# Daphnia magna APZ42_023360 – Simliar to lola-like protein [A0A164V0S8]

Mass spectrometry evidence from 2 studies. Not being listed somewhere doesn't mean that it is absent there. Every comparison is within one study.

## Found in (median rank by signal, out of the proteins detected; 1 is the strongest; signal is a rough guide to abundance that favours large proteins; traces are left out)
* whole body: rank 720 of 4400 (1 study)
* gut: rank 1300 of 5000 (1 study)
* whole organism: rank 1400 of 2300 (1 study)